**NHLRC2 – NHL repeat-containing protein 2, Bos taurus**

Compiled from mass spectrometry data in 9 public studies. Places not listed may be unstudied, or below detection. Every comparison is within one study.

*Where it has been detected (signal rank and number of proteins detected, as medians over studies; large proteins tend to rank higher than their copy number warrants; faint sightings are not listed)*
submandibular gland: #780 of 3100 (1 study)
kidney: #1100 of 5200 (1 study)
anterior pituitary: #1200 of 3800 (1 study)
granulosa cells: #1400 of 4100 (1 study)
MDBK cells: #1300 of 3100 (1 study)
MDBK cells (Bos taurus with Caprine alphaherpesvirus 1): #1300 of 3100 (1 study)
testis: #1800 of 4400 (1 study)
arcuate nucleus: #1800 of 4300 (1 study)
myoblasts: #3200 of 4800 (1 study)

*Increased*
heat inactivation after EV depletion vs no heat inactivation, in small extracellular vesicles isolated by ultracentrifugation from foetal bovine serum: 2.8x (n=3)